**Uncharacterized protein (BT_4360) in Bacteroides thetaiotaomicron [Q89ZL7]**

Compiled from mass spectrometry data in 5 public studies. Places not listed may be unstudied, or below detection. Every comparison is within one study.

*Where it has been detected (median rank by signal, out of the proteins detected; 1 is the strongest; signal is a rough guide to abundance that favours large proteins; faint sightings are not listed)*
cultured cells (Bacteroides thetaiotaomicron with Agathobacter rectalis); #540 of 2000 (1 study)
cultured cells; #780 of 1900 (4 studies, 730 to 980)

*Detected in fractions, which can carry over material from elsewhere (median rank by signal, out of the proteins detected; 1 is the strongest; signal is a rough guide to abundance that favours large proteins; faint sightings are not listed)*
cultured cells, membranes; #520 of 3200 (1 study)

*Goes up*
mucin vs glucose as sole carbon source — Bacteroides thetaiotaomicron VPI-5482 cultures in minimal medium — 2.1-fold (n=3)
soy protein vs glucose as sole carbon source — Bacteroides thetaiotaomicron VPI-5482 cultures in minimal medium — 1.8-fold (n=3)
co-culture with Agathobacter rectalis vs mono-culture — Bacteroides thetaiotaomicron grown anaerobically in mGAM medium — 1.5-fold (n=4)